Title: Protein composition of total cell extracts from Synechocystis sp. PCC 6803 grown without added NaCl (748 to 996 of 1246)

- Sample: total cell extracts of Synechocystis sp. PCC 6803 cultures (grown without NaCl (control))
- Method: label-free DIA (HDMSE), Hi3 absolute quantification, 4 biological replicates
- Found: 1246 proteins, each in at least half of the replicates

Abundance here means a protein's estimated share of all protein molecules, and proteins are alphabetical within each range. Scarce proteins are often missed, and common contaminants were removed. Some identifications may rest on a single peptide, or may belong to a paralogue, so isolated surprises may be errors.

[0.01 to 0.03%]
- accD, Acetyl-coenzyme A carboxylase carboxyl transferase subunit beta
- adk2, Adenylate kinase 2
- anmK, Anhydro-N-acetylmuramic acid kinase
- ccmN, Carboxysome assembly protein CcmN
- ccmP, Carboxysome shell protein CcmP
- ccsA, Cytochrome c biogenesis protein CcsA
- chlD, Magnesium-chelatase subunit ChlD
- clpX, ATP-dependent Clp protease ATP-binding subunit ClpX
- cpcS2, Chromophore lyase CpcS/CpeS 2
- crhR, RNA helicase CrhR
- cysS, Cysteine--tRNA ligase
- ddl, D-alanine--D-alanine ligase
- def, Peptide deformylase
- fabH, Beta-ketoacyl-[acyl-carrier-protein] synthase III
- fda, Fructose-bisphosphate aldolase class 1
- fmt, Methionyl-tRNA formyltransferase
- folD, Bifunctional protein FolD
- ftrC, Ferredoxin-thioredoxin reductase, catalytic chain
- fur, Ferric uptake regulation protein
- ggtB, Osmoprotective compounds-binding protein GgtB
- glk, Glucokinase
- glmU, Bifunctional protein GlmU
- glpK, Glycerol kinase
- gmk, Guanylate kinase
- gpmI, 2,3-bisphosphoglycerate-independent phosphoglycerate mutase
- gpsA, Glycerol-3-phosphate dehydrogenase [NAD(P)+]
- hglK, HglK
- hisF, Imidazole glycerol phosphate synthase subunit HisF
- hisS, Histidine--tRNA ligase
- hom, Homoserine dehydrogenase
- infA, Translation initiation factor IF-1
- kaiC1, Circadian clock oscillator protein KaiC 1
- leuA, 2-isopropylmalate synthase
- ligA, DNA ligase
- lpxB, Lipid-A-disaccharide synthase
- mdh, Malate dehydrogenase
- msrA1, Peptide methionine sulfoxide reductase MsrA 1
- murD, UDP-N-acetylmuramoylalanine--D-glutamate ligase
- murF, UDP-N-acetylmuramoyl-tripeptide--D-alanyl-D-alanine ligase
- murQ, N-acetylmuramic acid 6-phosphate etherase
- nadK2, NAD kinase 2
- pacS, Probable copper-transporting ATPase PacS
- pcyA, Phycocyanobilin:ferredoxin oxidoreductase
- pds, Phytoene dehydrogenase
- pdxH, Pyridoxine/pyridoxamine 5'-phosphate oxidase
- phaC, Poly(3-hydroxyalkanoate) polymerase subunit PhaC
- phaE, Poly(3-hydroxyalkanoate) polymerase subunit PhaE
- polA, DNA polymerase I
- ppk, Polyphosphate kinase
- prfC, Peptide chain release factor 3
- proA1, Gamma-glutamyl phosphate reductase 1
- proA2, Gamma-glutamyl phosphate reductase 2
- proB, Glutamate 5-kinase
- purM, Phosphoribosylformylglycinamidine cyclo-ligase
- pyrD, Dihydroorotate dehydrogenase (quinone)
- queC, 7-cyano-7-deazaguanine synthase
- raf1, RuBisCO accumulation factor 1
- sbpA, Sulfate-binding protein
- sll0066, Sll0066 protein
- sll0068, Sll0068 protein
- sll0096, Sll0096 protein
- sll0208, Aldehyde decarbonylase
- sll0221, Bacterioferritin comigratory protein
- sll0230, UPF0045 protein sll0230
- sll0236, Sll0236 protein
- sll0283, Sll0283 protein
- sll0376, Sll0376 protein
- sll0381, Sll0381 protein
- sll0445, Sll0445 protein
- sll0446, Sll0446 protein
- sll0456, Sll0456 protein
- sll0471, Sll0471 protein
- sll0487, Sll0487 protein
- sll0489, ABC transporter
- sll0493, Sll0493 protein
- sll0497, Sll0497 protein
- sll0524, Sll0524 protein
- sll0585, Sll0585 protein
- sll0596, Sll0596 protein
- sll0602, Sll0602 protein
- sll0606, Sll0606 protein
- sll0749, Sll0749 protein
- sll0752, Sll0752 protein
- sll0759, ABC transporter
- sll0813, Cytochrome c oxidase subunit 2 (EC 1.9.3.1)
- sll0816, Uncharacterized oxidoreductase sll0816
- sll0828, Putative amidase
- sll0854, Sll0854 protein
- sll0858, Sll0858 protein
- sll0860, Sll0860 protein
- sll0931, Sll0931 protein
- sll0936, Uncharacterized protein sll0936
- sll0997, Probable thylakoid lumen protein sll0997
- sll1004, Sll1004 protein
- sll1049, Sll1049 protein
- sll1053, Sll1053 protein
- sll1071, Sll1071 protein
- sll1109, Sll1109 protein
- sll1143, ATP-dependent DNA helicase (EC 3.6.4.12)
- sll1178, Uncharacterized protein sll1178
- sll1220, Potential NAD-reducing hydrogenase subunit
- sll1221, Hydrogenase subunit
- sll1273, Sll1273 protein
- sll1289, Sll1289 protein
- sll1292, CheY subfamily
- sll1308, Sll1308 protein
- sll1315, Sll1315 protein
- sll1370, GDP-mannose pyrophosphorylase
- sll1378, Sll1378 protein
- sll1388, Universal stress protein Sll1388
- sll1481, Sll1481 protein
- sll1483, Protein sll1483
- sll1528, Sll1528 protein
- sll1537, Sll1537 protein
- sll1568, Fibrillin
- sll1571, Sll1571 protein
- sll1618, Sll1618 protein
- sll1620, Sll1620 protein
- sll1628, Sll1628 protein
- sll1693, Sll1693 protein
- sll1702, Ycf51-like protein
- sll1734, Sll1734 protein
- sll1866, Sll1866 protein
- sll1892, Sll1892 protein
- sll1940, Sll1940 protein
- sll1967, Uncharacterized RNA methyltransferase sll1967
- sll5080, Non-heme chloroperoxidase
- slr0074, Iron-sulfur cluster assembly SufBD family protein slr0074
- slr0111, Slr0111 protein
- slr0168, Slr0168 protein
- slr0208, Peptidylprolyl isomerase (EC 5.2.1.8)
- slr0226, Slr0226 protein
- slr0237, Glycogen operon protein GlgX
- slr0287, Slr0287 protein
- slr0338, Slr0338 protein
- slr0384, Slr0384 protein
- slr0427, CinA-like protein
- slr0477, Phosphoribosylglycinamide formyltransferase (EC 2.1.2.2) (5'-phosphoribosylglycinamide transformylase) (GAR transformylase) (GART)
- slr0484, Sensory transduction histidine kinase
- slr0535, Serine proteinase
- slr0537, Uncharacterized sugar kinase slr0537
- slr0565, Slr0565 protein
- slr0626, Slr0626 protein
- slr0654, Slr0654 protein
- slr0723, Slr0723 protein
- slr0755, Slr0755 protein
- slr0876, Slr0876 protein
- slr0918, Methionine aminopeptidase A
- slr0938, Slr0938 protein
- slr0955, Uncharacterized tRNA/rRNA methyltransferase slr0955
- slr1024, Slr1024 protein
- slr1034, Thylakoid-associated single-stranded DNA-binding protein slr1034
- slr1043, Slr1043 protein
- slr1055, Mg-chelatase subunit ChlH
- slr1104, Slr1104 protein
- slr1194, Slr1194 protein
- slr1195, Slr1195 protein
- slr1196, Slr1196 protein
- slr1233, Succinate dehydrogenase flavoprotein subunit
- slr1260, Slr1260 protein
- slr1263, Slr1263 protein
- slr1362, Slr1362 protein
- slr1391, Slr1391 protein
- slr1416, MorR protein
- slr1435, PmbA protein
- slr1437, Slr1437 protein
- slr1535, Slr1535 protein
- slr1537, Slr1537 protein
- slr1577, Segregation and condensation protein B
- slr1579, Slr1579 protein
- slr1612, Slr1612 protein
- slr1616, Slr1616 protein
- slr1648, Dioxygenase (EC 1.13.11.-)
- slr1658, Slr1658 protein
- slr1661, Slr1661 protein
- slr1668, Slr1668 protein
- slr1681, Slr1681 protein
- slr1717, Uncharacterized protein slr1717
- slr1724, Slr1724 protein
- slr1739, Photosystem II reaction center Psb28 protein
- slr1740, Extracellular solute-binding protein
- slr1772, Slr1772 protein
- slr1773, Slr1773 protein
- slr1784, Biliverdin reductase
- slr1861, Slr1861 protein
- slr1915, Slr1915 protein
- slr1924, D-alanyl-D-alanine carboxypeptidase
- slr1940, Slr1940 protein
- slr2018, Slr2018 protein
- slr2048, Slr2048 protein
- slr2071, Slr2071 protein
- slr2101, Slr2101 protein
- slr2105, Slr2105 protein
- slr2123, D-isomer specific 2-hydroxyacid dehydrogenase family
- speA1, Biosynthetic arginine decarboxylase 1
- speA2, Biosynthetic arginine decarboxylase 2
- spkA, Serine/threonine-protein kinase A
- spkB, Serine/threonine-protein kinase B
- srrA, SrrA
- ssl0461, Uncharacterized protein ssl0461
- ssl2667, NifU protein
- ssl2781, Ssl2781 protein
- ssl3549, Ssl3549 protein
- ssl5113, Uncharacterized protein
- ssr0693, Ssr0693 protein
- ssr1765, UPF0150 protein ssr1765
- ssr2049, Protochlorophillide reductase 57 kD subunit
- ssr3402, Uncharacterized protein ssr3402
- stpA, Glucosylglycerol-phosphate phosphatase
- suhB, Inositol-1-monophosphatase
- thiE, Thiamine-phosphate synthase
- trpC, Indole-3-glycerol phosphate synthase
- txlA, Thiol:disulfide interchange protein TxlA homolog
- tyrS, Tyrosine--tRNA ligase
- uppS, Isoprenyl transferase
- ureB, Urease subunit beta
- ycf35, Ycf35
- ydiU, Protein nucleotidyltransferase YdiU

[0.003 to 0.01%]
- bioB, Biotin synthase
- cugP, UTP--glucose-1-phosphate uridylyltransferase
- ddpX, D-alanyl-D-alanine dipeptidase
- deoC, Deoxyribose-phosphate aldolase
- rsfS, Ribosomal silencing factor RsfS
- sll0002, Penicillin-binding protein 1A
- sll0414, Sll0414 protein
- sll0873, Carboxyaminopropylagmatine decarboxylase
- sll0912, ABC transporter
- sll1054, Sll1054 protein
- sll1484, NADH dehydrogenase
- sll1546, Exopolyphosphatase
- sll1557, Succinyl-CoA synthetase
- sll1888, Sensory transduction histidine kinase
- sll1950, Sll1950 protein
- sll5128, Uncharacterized protein
- slr0021, Putative protease slr0021
- slr0110, Slr0110 protein
- slr0912, Slr0912 protein
- slr0930, Slr0930 protein
- slr0941, Slr0941 protein
- slr1076, Slr1076 protein
- slr1216, Magnesium transporter MgtE
- slr1224, Cytoplasmic membrane protein for maltose uptake
- slr1353, Uncharacterized protein slr1353
- slr1368, Precorrin decarbocylase
- slr1975, Renin-binding protein
- slr2032, Ycf23 protein
- slr7024, Slr7024 protein
- speB1, N(1)-aminopropylagmatine ureohydrolase
- ureA, Urease subunit gamma